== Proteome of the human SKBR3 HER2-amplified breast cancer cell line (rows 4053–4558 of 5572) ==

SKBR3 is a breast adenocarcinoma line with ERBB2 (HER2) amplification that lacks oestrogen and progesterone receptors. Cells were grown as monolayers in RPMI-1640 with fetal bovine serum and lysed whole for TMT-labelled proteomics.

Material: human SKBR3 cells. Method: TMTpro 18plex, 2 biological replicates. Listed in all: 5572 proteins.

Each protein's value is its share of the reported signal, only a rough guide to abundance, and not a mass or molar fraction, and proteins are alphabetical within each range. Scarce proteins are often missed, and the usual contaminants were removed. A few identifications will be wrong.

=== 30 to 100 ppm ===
- AAK1 – AP2-associated protein kinase 1
- ABCA12 – Glucosylceramide transporter ABCA12
- ABCC4 – ATP-binding cassette sub-family C member 4
- ABHD14B – Putative protein-lysine deacylase ABHD14B
- ABHD16A – Phosphatidylserine lipase ABHD16A
- ABL2 – Tyrosine-protein kinase ABL2
- ABLIM3 – Actin-binding LIM protein 3
- ACADSB – Short/branched chain specific acyl-CoA dehydrogenase, mitochondrial
- ACBD6 – Acyl-CoA-binding domain-containing protein 6
- ACBD7 – Acyl-CoA-binding domain-containing protein 7
- ACSL5 – Long-chain-fatty-acid--CoA ligase 5
- ACTBL2 – Beta-actin-like protein 2
- ACYP2 – Acylphosphatase-2
- ADAM15 – Disintegrin and metalloproteinase domain-containing protein 15
- ADISSP – Adipose-secreted signaling protein
- AGPAT3 – 1-acyl-sn-glycerol-3-phosphate acyltransferase gamma
- AK4 – Adenylate kinase 4, mitochondrial
- AKT1 – RAC-alpha serine/threonine-protein kinase
- AKT2 – RAC-beta serine/threonine-protein kinase
- AMBRA1 – Activating molecule in BECN1-regulated autophagy protein 1
- ANO1 – Anoctamin-1
- ANO10 – Anoctamin-10
- AP4B1 – AP-4 complex subunit beta-1
- AP4M1 – AP-4 complex subunit mu-1
- AP5S1 – AP-5 complex subunit sigma-1
- APLP2 – Amyloid beta precursor like protein 2
- APOL2 – Apolipoprotein L2
- APPL2 – DCC-interacting protein 13-beta
- AREL1 – Apoptosis-resistant E3 ubiquitin protein ligase 1
- ARHGEF10 – Rho guanine nucleotide exchange factor 10
- ARID4A – AT-rich interactive domain-containing protein 4A
- ARL6 – ADP-ribosylation factor-like protein 6
- ARL6IP4 – ADP-ribosylation factor-like protein 6-interacting protein 4
- ARPP19 – cAMP-regulated phosphoprotein 19
- ARVCF – Splicing regulator ARVCF
- ASDURF – ASNSD1 upstream open reading frame protein
- ATG2B – Autophagy-related protein 2 homolog B
- ATG5 – Autophagy protein 5
- ATG9A – Autophagy-related protein 9A
- ATP10D – Phospholipid-transporting ATPase VD
- ATP2B4 – Plasma membrane calcium-transporting ATPase 4
- ATP5F1E – ATP synthase F(1) complex subunit epsilon, mitochondrial
- ATP7A – Copper-transporting ATPase 1
- B3GAT3 – Galactosylgalactosylxylosylprotein 3-beta-glucuronosyltransferase 3
- BBX – HMG box transcription factor BBX
- BCAP29 – B-cell receptor-associated protein 29
- BCAR1 – Breast cancer anti-estrogen resistance protein 1
- BCAR3 – Breast cancer anti-estrogen resistance protein 3
- BCAS3 – BCAS3 microtubule associated cell migration factor
- BCL2L13 – Bcl-2-like protein 13
- BLM – RecQ-like DNA helicase BLM
- BLOC1S1 – Biogenesis of lysosome-related organelles complex 1 subunit 1
- BLTP1 – Bridge-like lipid transfer protein family member 1
- BNIP2 – BCL2/adenovirus E1B 19 kDa protein-interacting protein 2
- BRAP – BRCA1-associated protein
- BRCA1 – Breast cancer type 1 susceptibility protein
- BRCC3 – Lys-63-specific deubiquitinase BRCC36
- BSPRY – B box and SPRY domain-containing protein
- C11orf52 – Uncharacterized protein C11orf52
- C2orf49 – Ashwin
- C5orf22 – UPF0489 protein C5orf22
- C6orf132 – Uncharacterized protein C6orf132
- C6orf89 – Bombesin receptor-activated protein C6orf89
- C9orf72 – Guanine nucleotide exchange factor C9orf72
- CAB39L – Calcium-binding protein 39-like
- CAMK2D – Calcium/calmodulin-dependent protein kinase type II subunit delta
- CBX1 – Chromobox protein homolog 1
- CCDC124 – Coiled-coil domain-containing protein 124
- CCDC186 – Coiled-coil domain-containing protein 186
- CCDC25 – Coiled-coil domain-containing protein 25
- CCDC59 – Thyroid transcription factor 1-associated protein 26
- CCDC91 – Coiled-coil domain-containing protein 91
- CCDC93 – Coiled-coil domain-containing protein 93
- CCNA2 – Cyclin-A2
- CCNB2 – G2/mitotic-specific cyclin-B2
- CCNK – Cyclin-K
- CD44 – CD44 antigen
- CD46 – Membrane cofactor protein
- CD81 – CD81 antigen
- CDH2 – Cadherin-2
- CDK8 – Cyclin-dependent kinase 8
- CEMIP2 – Cell surface hyaluronidase CEMIP2
- CENPM – Centromere protein M
- CENPN – Centromere protein N
- CEP170B – Centrosomal protein of 170 kDa protein B
- CEP44 – Centrosomal protein of 44 kDa
- CGGBP1 – CGG triplet repeat-binding protein 1
- CHAF1A – Chromatin assembly factor 1 subunit A
- CHCHD4 – Mitochondrial intermembrane space import and assembly protein 40
- CHMP1A – Charged multivesicular body protein 1a
- CHTOP – Chromatin target of PRMT1 protein
- CIAO2A – Cytosolic iron-sulfur assembly component 2A
- CIC – Protein capicua homolog
- CISD1 – CDGSH iron-sulfur domain-containing protein 1
- CLCN7 – H(+)/Cl(-) exchange transporter 7
- CLIP2 – CAP-Gly domain-containing linker protein 2
- CNKSR1 – Connector enhancer of kinase suppressor of ras 1
- CNNM3 – Metal transporter CNNM3
- CNOT2 – CCR4-NOT transcription complex subunit 2
- CNOT3 – CCR4-NOT transcription complex subunit 3
- COA7 – Cytochrome c oxidase assembly factor 7
- CRBN – Protein cereblon
- CRTC2 – CREB-regulated transcription coactivator 2
- CRYZL1 – Quinone oxidoreductase-like protein 1
- CSNK1G1 – Casein kinase I isoform gamma-1
- CSNK1G3 – Casein kinase I isoform gamma-3
- CSTF2 – Cleavage stimulation factor subunit 2
- CTDP1 – RNA polymerase II subunit A C-terminal domain phosphatase
- CTTNBP2NL – CTTNBP2 N-terminal-like protein
- CUTC – Copper homeostasis protein cutC homolog
- CUX1 – Protein CASP
- CWC15 – Spliceosome-associated protein CWC15 homolog
- CYB5B – Cytochrome b5 type B
- DAP – Death-associated protein 1
- DCAF10 – DDB1- and CUL4-associated factor 10
- DDRGK1 – DDRGK domain-containing protein 1
- DENND4A – C-myc promoter-binding protein
- DENND6A – Protein DENND6A
- DGKZ – Diacylglycerol kinase zeta
- DHX57 – Putative ATP-dependent RNA helicase DHX57
- DIPK2A – Divergent protein kinase domain 2A
- DMAC2L – ATP synthase subunit s, mitochondrial
- DMXL1 – DmX-like protein 1
- DNAJA3 – DnaJ homolog subfamily A member 3, mitochondrial
- DNAJC15 – DnaJ homolog subfamily C member 15
- DPY30 – Protein dpy-30 homolog
- DTWD1 – tRNA-uridine aminocarboxypropyltransferase 1
- DUS3L – tRNA-dihydrouridine(47) synthase [NAD(P)(+)]-like
- DYNLL2 – Dynein light chain 2, cytoplasmic
- DYNLT1 – Dynein light chain Tctex-type 1
- EARS2 – Nondiscriminating glutamyl-tRNA synthetase EARS2, mitochondrial
- EDEM3 – ER degradation-enhancing alpha-mannosidase-like protein 3
- EHMT2 – Histone-lysine N-methyltransferase EHMT2
- EIF2AK4 – eIF-2-alpha kinase GCN2
- EIF4ENIF1 – Eukaryotic translation initiation factor 4E transporter
- EMC7 – Endoplasmic reticulum membrane protein complex subunit 7
- ENPP1 – Ectonucleotide pyrophosphatase/phosphodiesterase family member 1
- ENSA – Alpha-endosulfine
- ENY2 – Transcription and mRNA export factor ENY2
- EPB41 – Protein 4.1
- EPN3 – Epsin-3
- EPS8 – Epidermal growth factor receptor kinase substrate 8
- ERCC6L – DNA excision repair protein ERCC-6-like
- ERLIN1 – Erlin-1
- ESRP2 – Epithelial splicing regulatory protein 2
- EXOSC4 – Exosome complex component RRP41
- FA2H – Fatty acid 2-hydroxylase
- FAM83A – Protein FAM83A
- FAM8A1 – Protein FAM8A1
- FAM98C – Protein FAM98C
- FASTKD1 – FAST kinase domain-containing protein 1, mitochondrial
- FBLIM1 – Filamin-binding LIM protein 1
- FBXO28 – F-box only protein 28
- FBXO3 – F-box only protein 3
- FEM1B – Protein fem-1 homolog B
- FEZ2 – Fasciculation and elongation protein zeta-2
- FIGNL1 – Fidgetin-like protein 1
- FMR1 – Fragile X messenger ribonucleoprotein 1
- FOXA1 – Hepatocyte nuclear factor 3-alpha
- FOXK1 – Forkhead box protein K1
- FSAF1 – 40S small subunit processome assembly factor 1
- GABPA – GA-binding protein alpha chain
- GALNT6 – Polypeptide N-acetylgalactosaminyltransferase 6
- GCSH – Glycine cleavage system H protein, mitochondrial
- GINS3 – DNA replication complex GINS protein PSF3
- GIT2 – ARF GTPase-activating protein GIT2
- GMPR2 – GMP reductase 2
- GNB2 – Guanine nucleotide-binding protein G(I)/G(S)/G(T) subunit beta-2
- GOSR1 – Golgi SNAP receptor complex member 1
- GPAM – Glycerol-3-phosphate acyltransferase 1, mitochondrial
- GPR107 – Protein GPR107
- GSTM4 – Glutathione S-transferase Mu 4
- GTF2E1 – General transcription factor IIE subunit 1
- GTF2H2 – General transcription factor IIH subunit 2
- H3Y2 – Histone H3.X
- HAT1 – Histone acetyltransferase type B catalytic subunit
- HAUS5 – HAUS augmin-like complex subunit 5
- HAX1 – HCLS1-associated protein X-1
- HEBP1 – Heme-binding protein 1
- HELZ2 – 3'-5' exoribonuclease HELZ2
- HIKESHI – Protein Hikeshi
- HIRA – Protein HIRA
- HNRNPH2 – Heterogeneous nuclear ribonucleoprotein H2
- HOMER3 – Homer protein homolog 3
- HPSE – Heparanase
- HSBP1 – Heat shock factor-binding protein 1
- HSD17B2 – 17-beta-hydroxysteroid dehydrogenase type 2
- IFT25 – Intraflagellar transport protein 25 homolog
- IKBKG – NF-kappa-B essential modulator
- IMP4 – U3 small nucleolar ribonucleoprotein protein IMP4
- INIP – SOSS complex subunit C
- INTS5 – Integrator complex subunit 5
- INTS8 – Integrator complex subunit 8
- IRF2BPL – Probable E3 ubiquitin-protein ligase IRF2BPL
- IRS1 – Insulin receptor substrate 1
- ISCU – Iron-sulfur cluster assembly enzyme ISCU
- ITGB6 – Integrin beta-6
- ITM2B – Integral membrane protein 2B
- JAK1 – Tyrosine-protein kinase JAK1
- JMJD6 – Bifunctional arginine demethylase and lysyl-hydroxylase JMJD6
- JUND – Transcription factor JunD
- KANK1 – KN motif and ankyrin repeat domain-containing protein 1
- KCTD12 – BTB/POZ domain-containing protein KCTD12
- KCTD15 – BTB/POZ domain-containing protein KCTD15
- KCTD3 – BTB/POZ domain-containing protein KCTD3
- KDELR1 – ER lumen protein-retaining receptor 1
- KDM4B – Lysine-specific demethylase 4B
- KIAA0930 – Uncharacterized protein KIAA0930
- KIAA1143 – Uncharacterized protein KIAA1143
- KIAA1671 – Uncharacterized protein KIAA1671
- KIF14 – Kinesin-like protein KIF14
- KIF15 – Kinesin-like protein KIF15
- KIF16B – Kinesin-like protein KIF16B
- KIF3A – Kinesin-like protein KIF3A
- KIF3B – Kinesin-like protein KIF3B
- KIFC3 – Kinesin-like protein KIFC3
- KIN – DNA/RNA-binding protein KIN17
- KMO – Kynurenine 3-monooxygenase
- KMT2A – Histone-lysine N-methyltransferase 2A
- KNSTRN – Small kinetochore-associated protein
- L3HYPDH – Trans-3-hydroxy-L-proline dehydratase
- LACTB – Serine beta-lactamase-like protein LACTB, mitochondrial
- LAMTOR1 – Ragulator complex protein LAMTOR1
- LCMT2 – tRNA wybutosine-synthesizing protein 4
- LENG8 – Leukocyte receptor cluster member 8
- LETMD1 – LETM1 domain-containing protein 1
- LMAN2L – VIP36-like protein
- LRP10 – Low-density lipoprotein receptor-related protein 10
- LRR1 – Leucine-rich repeat protein 1
- LRRC20 – Leucine-rich repeat-containing protein 20
- LRWD1 – Leucine-rich repeat and WD repeat-containing protein 1
- LSM2 – U6 snRNA-associated Sm-like protein LSm2
- LSM4 – U6 snRNA-associated Sm-like protein LSm4
- LZTFL1 – Leucine zipper transcription factor-like protein 1
- MAEA – E3 ubiquitin-protein transferase MAEA
- MAFG – Transcription factor MafG
- MAN1A1 – Mannosyl-oligosaccharide 1,2-alpha-mannosidase IA
- MAP3K2 – Mitogen-activated protein kinase kinase kinase 2
- MAP3K5 – Mitogen-activated protein kinase kinase kinase 5
- MAP7D3 – MAP7 domain-containing protein 3
- MAPKAP1 – Target of rapamycin complex 2 subunit MAPKAP1
- MAPKAPK3 – MAP kinase-activated protein kinase 3
- MAPRE3 – Microtubule-associated protein RP/EB family member 3
- MARCHF5 – E3 ubiquitin-protein ligase MARCHF5
- MARCKSL1 – MARCKS-related protein
- MARK3 – MAP/microtubule affinity-regulating kinase 3
- MARS2 – Methionine--tRNA ligase, mitochondrial
- MED13L – Mediator of RNA polymerase II transcription subunit 13-like
- MED4 – Mediator of RNA polymerase II transcription subunit 4
- MED8 – Mediator of RNA polymerase II transcription subunit 8
- MGAT1 – Alpha-1,3-mannosyl-glycoprotein 2-beta-N-acetylglucosaminyltransferase
- MGLL – Monoglyceride lipase
- MIA2 – Melanoma inhibitory activity protein 2
- MIB1 – E3 ubiquitin-protein ligase MIB1
- MICAL3 – [F-actin]-monooxygenase MICAL3
- MINPP1 – Multiple inositol polyphosphate phosphatase 1
- MKLN1 – Muskelin
- MLST8 – Target of rapamycin complex subunit LST8
- MLYCD – Malonyl-CoA decarboxylase, mitochondrial
- MOB4 – MOB-like protein phocein
- MOCOS – Molybdenum cofactor sulfurase
- MPV17L2 – Mpv17-like protein 2
- MRGBP – MRG/MORF4L-binding protein
- MRM3 – rRNA methyltransferase 3, mitochondrial
- MRPL35 – Large ribosomal subunit protein bL35m
- MRPL43 – Large ribosomal subunit protein mL43
- MRPL55 – Large ribosomal subunit protein mL55
- MRPL58 – Large ribosomal subunit protein mL62
- MTERF3 – Transcription termination factor 3, mitochondrial
- MTMR2 – Phosphatidylinositol-3,5-bisphosphate 3-phosphatase MTMR2
- MYO9A – Unconventional myosin-IXa
- NAA16 – N-alpha-acetyltransferase 16, NatA auxiliary subunit
- NAA20 – N-alpha-acetyltransferase 20
- NAGA – Alpha-N-acetylgalactosaminidase
- NBEA – Neurobeachin
- NCKIPSD – NCK-interacting protein with SH3 domain
- NCOA7 – Nuclear receptor coactivator 7
- NCS1 – Neuronal calcium sensor 1
- NDE1 – Nuclear distribution protein nudE homolog 1
- NDUFB4 – NADH dehydrogenase [ubiquinone] 1 beta subcomplex subunit 4
- NDUFB9 – NADH dehydrogenase [ubiquinone] 1 beta subcomplex subunit 9
- NECTIN2 – Nectin-2
- NEDD1 – Protein NEDD1
- NEDD8 – Ubiquitin-like protein NEDD8
- NHERF2 – Na(+)/H(+) exchange regulatory cofactor NHE-RF2
- NME6 – Nucleoside diphosphate kinase 6
- NME7 – Nucleoside diphosphate kinase homolog 7
- NMI – N-myc-interactor
- NOB1 – RNA-binding protein NOB1
- NOL3 – Nucleolar protein 3
- NPAT – Protein NPAT
- NRF1 – Nuclear respiratory factor 1
- NRM – Nurim
- NSMAF – Protein FAN
- NSMCE3 – Non-structural maintenance of chromosomes element 3 homolog
- NT5DC3 – 5'-nucleotidase domain-containing protein 3
- OARD1 – ADP-ribose glycohydrolase OARD1
- OCIAD2 – OCIA domain-containing protein 2
- ORC4 – Origin recognition complex subunit 4
- OS9 – Protein OS-9
- OSBPL1A – Oxysterol-binding protein-related protein 1
- OTUB2 – Ubiquitin thioesterase OTUB2
- OTUD4 – OTU domain-containing protein 4
- P4HTM – Transmembrane prolyl 4-hydroxylase
- PAM16 – Mitochondrial import inner membrane translocase subunit TIM16
- PANK2 – Pantothenate kinase 2, mitochondrial
- PAPOLG – Poly(A) polymerase gamma
- PARL – Presenilin-associated rhomboid-like protein, mitochondrial
- PBXIP1 – Pre-B-cell leukemia transcription factor-interacting protein 1
- PCBD1 – Pterin-4-alpha-carbinolamine dehydratase
- PCLAF – PCNA-associated factor
- PCYOX1L – Prenylcysteine oxidase 1-like
- PDCL – Phosducin-like protein
- PDE8A – High affinity cAMP-specific and IBMX-insensitive 3',5'-cyclic phosphodiesterase 8A
- PDSS2 – All trans-polyprenyl-diphosphate synthase PDSS2
- PDXP – Chronophin
- PDZD11 – PDZ domain-containing protein 11
- PEDS1 – Plasmanylethanolamine desaturase 1
- PFDN4 – Prefoldin subunit 4
- PFKFB4 – 6-phosphofructo-2-kinase/fructose-2,6-bisphosphatase 4
- PFN2 – Profilin-2
- PHC3 – Polyhomeotic-like protein 3
- PHLDB2 – Pleckstrin homology-like domain family B member 2
- PI4KB – Phosphatidylinositol 4-kinase beta
- PLA2G4A – Cytosolic phospholipase A2
- PLCD3 – 1-phosphatidylinositol 4,5-bisphosphate phosphodiesterase delta-3
- PLEKHM2 – Pleckstrin homology domain-containing family M member 2
- PLXNA1 – Plexin-A1
- PM20D2 – Xaa-Arg dipeptidase
- PMF1 – Polyamine-modulated factor 1
- PNPLA6 – Patatin-like phospholipase domain-containing protein 6
- POC1A – POC1 centriolar protein homolog A
- POF1B – Protein POF1B
- POGK – Pogo transposable element with KRAB domain
- POGLUT1 – Protein O-glucosyltransferase 1
- POLG2 – DNA polymerase subunit gamma-2
- POLR2C – DNA-directed RNA polymerase II subunit RPB3
- POLR2H – DNA-directed RNA polymerases I, II, and III subunit RPABC3
- POLR2M – DNA-directed RNA polymerase II subunit GRINL1A, isoforms 4/5
- POLR3D – DNA-directed RNA polymerase III subunit RPC4
- POMP – Proteasome maturation protein
- PPP3CA – Protein phosphatase 3 catalytic subunit alpha
- PPP4R3B – Serine/threonine-protein phosphatase 4 regulatory subunit 3B
- PRCP – Lysosomal Pro-X carboxypeptidase
- PRDM10 – PR domain zinc finger protein 10
- PRKAB1 – 5'-AMP-activated protein kinase subunit beta-1
- PRMT9 – Protein arginine N-methyltransferase 9
- PRPF18 – Pre-mRNA-splicing factor 18
- PRPS2 – Ribose-phosphate pyrophosphokinase 2
- PTAR1 – Protein prenyltransferase alpha subunit repeat-containing protein 1
- PTDSS1 – Phosphatidylserine synthase 1
- PTPMT1 – Phosphatidylglycerophosphatase and protein-tyrosine phosphatase 1
- PTPN6 – Tyrosine-protein phosphatase non-receptor type 6
- PTPRA – Receptor-type tyrosine-protein phosphatase alpha
- PTPRK – Receptor-type tyrosine-protein phosphatase kappa
- PTRH1 – Peptidyl-tRNA hydrolase
- PTRHD1 – Putative peptidyl-tRNA hydrolase PTRHD1
- PYM1 – Partner of Y14 and mago
- RAB11B – Ras-related protein Rab-11B
- RAB30 – Ras-related protein Rab-30
- RAB4B – Ras-related protein Rab-4B
- RAB6D – Ras-related protein Rab-6D
- RABAC1 – Prenylated Rab acceptor protein 1
- RAD54B – DNA repair and recombination protein RAD54B
- RAP1A – Ras-related protein Rap-1A
- RBBP8NL – RBBP8 N-terminal-like protein
- RBIS – Ribosomal biogenesis factor
- RBM18 – Probable RNA-binding protein 18
- RBM41 – RNA-binding protein 41
- RBM5 – RNA-binding protein 5
- RDH14 – Retinol dehydrogenase 14
- RFT1 – Man(5)GlcNAc(2)-PP-dolichol translocation protein RFT1
- RIOX1 – Ribosomal oxygenase 1
- RIPK2 – Receptor-interacting serine/threonine-protein kinase 2
- RIPOR1 – Rho family-interacting cell polarization regulator 1
- RP9 – Retinitis pigmentosa 9 protein
- RPF1 – Ribosome production factor 1
- RRAGB – Ras-related GTP-binding protein B
- RUNDC1 – RUN domain-containing protein 1
- SAMD4A – Protein Smaug homolog 1
- SARG – Specifically androgen-regulated gene protein
- SBF2 – Myotubularin-related protein 13
- SCAF1 – Splicing factor, arginine/serine-rich 19
- SCAMP3 – Secretory carrier-associated membrane protein 3
- SCCPDH – Saccharopine dehydrogenase-like oxidoreductase
- SCD – Stearoyl-CoA desaturase
- SCRN2 – Secernin-2
- SEPTIN8 – Septin-8
- SETD1A – Histone-lysine N-methyltransferase SETD1A
- SF3B6 – Splicing factor 3B subunit 6
- SFXN3 – Sideroflexin-3
- SHPRH – E3 ubiquitin-protein ligase SHPRH
- SIRT1 – NAD-dependent protein deacetylase sirtuin-1
- SLC12A4 – Solute carrier family 12 member 4
- SLC16A7 – Monocarboxylate transporter 2
- SLC25A16 – Solute carrier family 25 member 16
- SLC25A30 – Kidney mitochondrial carrier protein 1
- SLC25A35 – Solute carrier family 25 member 35
- SLC25A44 – Solute carrier family 25 member 44
- SLC27A1 – Long-chain fatty acid transport protein 1
- SLC30A1 – Proton-coupled zinc antiporter SLC30A1
- SLC38A1 – Sodium-coupled neutral amino acid symporter 1
- SMYD2 – N-lysine methyltransferase SMYD2
- SNAP23 – Synaptosomal-associated protein 23
- SNAP47 – Synaptosomal-associated protein 47
- SNCG – Gamma-synuclein
- SNF8 – Vacuolar-sorting protein SNF8
- SNIP1 – Smad nuclear-interacting protein 1
- SNRPC – U1 small nuclear ribonucleoprotein C
- SNX17 – Sorting nexin-17
- SOD1 – Superoxide dismutase [Cu-Zn]
- SP100 – Nuclear autoantigen Sp-100
- SPATS2L – SPATS2-like protein
- SREK1 – Splicing regulatory glutamine/lysine-rich protein 1
- SRSF10 – Serine/arginine-rich splicing factor 10
- SRSF4 – Serine/arginine-rich splicing factor 4
- STAMBPL1 – AMSH-like protease
- STAT2 – Signal transducer and activator of transcription 2
- STK17B – Serine/threonine-protein kinase 17B
- STK3 – Serine/threonine-protein kinase 3
- STK39 – STE20/SPS1-related proline-alanine-rich protein kinase
- SUDS3 – Sin3 histone deacetylase corepressor complex component SDS3
- SUOX – Sulfite oxidase, mitochondrial
- SURF1 – Surfeit locus protein 1
- SURF2 – Surfeit locus protein 2
- SVIL – Supervillin
- TACC3 – Transforming acidic coiled-coil-containing protein 3
- TACSTD2 – Tumor-associated calcium signal transducer 2
- TAF15 – TATA-binding protein-associated factor 2N
- TAF6 – Transcription initiation factor TFIID subunit 6
- TARDBP – TAR DNA-binding protein 43
- TBC1D14 – TBC1 domain family member 14
- TBCEL – Tubulin-specific chaperone cofactor E-like protein
- TCAF2 – TRPM8 channel-associated factor 2
- TDRKH – Tudor and KH domain-containing protein
- TECPR2 – Tectonin beta-propeller repeat-containing protein 2
- TENT2 – Poly(A) RNA polymerase GLD2
- TERF2 – Telomeric repeat-binding factor 2
- TFAP4 – Transcription factor AP-4
- TGFBRAP1 – Transforming growth factor-beta receptor-associated protein 1
- THEM4 – Acyl-coenzyme A thioesterase THEM4
- TIA1 – Cytotoxic granule associated RNA binding protein TIA1
- TIMM10 – Mitochondrial import inner membrane translocase subunit Tim10
- TIMM29 – Mitochondrial import inner membrane translocase subunit Tim29
- TJAP1 – Tight junction-associated protein 1
- TM9SF1 – Transmembrane 9 superfamily member 1
- TMCC3 – Transmembrane and coiled-coil domain protein 3
- TMEM11 – Transmembrane protein 11, mitochondrial
- TMEM131 – Transmembrane protein 131
- TMEM168 – Transmembrane protein 168
- TMEM30A – Cell cycle control protein 50A
- TMEM41A – Transmembrane protein 41A
- TMEM62 – Transmembrane protein 62
- TMLHE – Trimethyllysine dioxygenase, mitochondrial
- TOP3A – DNA topoisomerase 3-alpha
- TOP3B – DNA topoisomerase 3-beta-1
- TPBG – Trophoblast glycoprotein
- TPRKB – EKC/KEOPS complex subunit TPRKB
- TRAPPC1 – Trafficking protein particle complex subunit 1
- TRAPPC10 – Trafficking protein particle complex subunit 10
- TRAPPC2B – Trafficking protein particle complex subunit 2B
- TRIM26 – Tripartite motif-containing protein 26
- TRIM32 – E3 ubiquitin-protein ligase TRIM32
- TRIP10 – Cdc42-interacting protein 4
- TSEN2 – tRNA-splicing endonuclease subunit Sen2
- TSEN54 – tRNA-splicing endonuclease subunit Sen54
- TSPYL1 – Testis-specific Y-encoded-like protein 1
- TSR2 – Pre-rRNA-processing protein TSR2 homolog
- TSR3 – 18S rRNA aminocarboxypropyltransferase
- TTC13 – Tetratricopeptide repeat protein 13
- TUBGCP5 – Gamma-tubulin complex component 5
- TUSC3 – Dolichyl-diphosphooligosaccharide--protein glycosyltransferase subunit TUSC3
- TUT7 – Terminal uridylyltransferase 7
- TXNRD3 – Thioredoxin reductase 3
- UBE2Q2 – Ubiquitin-conjugating enzyme E2 Q2
- UBE2V2 – Ubiquitin-conjugating enzyme E2 variant 2
- UBE3D – E3 ubiquitin-protein ligase E3D
- UBQLN2 – Ubiquilin-2
- UBR3 – E3 ubiquitin-protein ligase UBR3
- UCKL1 – Uridine-cytidine kinase-like 1
- UFM1 – Ubiquitin-fold modifier 1
- UPF3B – Regulator of nonsense transcripts 3B
- UQCRQ – Cytochrome b-c1 complex subunit 8
- URI1 – Unconventional prefoldin RPB5 interactor 1
- URM1 – Ubiquitin-related modifier 1
- USP25 – Ubiquitin carboxyl-terminal hydrolase 25
- VASN – Vasorin
- VGLL4 – Transcription cofactor vestigial-like protein 4
- VMA21 – Vacuolar ATPase assembly integral membrane protein VMA21
- VPS35L – VPS35 endosomal protein-sorting factor-like
- VPS36 – Vacuolar protein-sorting-associated protein 36
- VPS54 – Vacuolar protein sorting-associated protein 54
- WBP2 – WW domain-binding protein 2
- WDR4 – tRNA (guanine-N(7)-)-methyltransferase non-catalytic subunit WDR4
- WDR72 – WD repeat-containing protein 72
- WWC3 – Protein WWC3
- WWP2 – NEDD4-like E3 ubiquitin-protein ligase WWP2
- XXYLT1 – Xyloside xylosyltransferase 1
- YBX2 – Y-box-binding protein 2
- YJU2 – Splicing factor YJU2
- ZDHHC21 – Palmitoyltransferase ZDHHC21
- ZMAT2 – Zinc finger matrin-type protein 2
- ZNF185 – Zinc finger protein 185
- ZNF609 – Zinc finger protein 609
- ZNF830 – Zinc finger protein 830
- ZRANB2 – Zinc finger Ran-binding domain-containing protein 2